# HABP2 – Factor VII-activating protease in Macaca mulatta [F7DAC5]

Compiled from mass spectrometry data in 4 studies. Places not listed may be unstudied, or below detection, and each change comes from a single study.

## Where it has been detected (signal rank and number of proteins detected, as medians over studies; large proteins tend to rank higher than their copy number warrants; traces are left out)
- cerebrospinal fluid: rank 380 of 750 (1 study)
- liver: rank 1200 of 4900 (1 study)
- frontal pole: rank 1700 of 6000 (1 study)
- superior temporal gyrus: rank 1900 of 6000 (1 study)
- uterus: rank 2800 of 4800 (1 study)
- lung: rank 4000 of 6200 (1 study)

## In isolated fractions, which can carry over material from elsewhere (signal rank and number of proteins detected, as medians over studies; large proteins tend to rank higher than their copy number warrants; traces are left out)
- blood plasma, depleted of abundant proteins: rank 84 of 300 (1 study)
- amniotic fluid, depleted of abundant proteins: rank 260 of 1300 (1 study)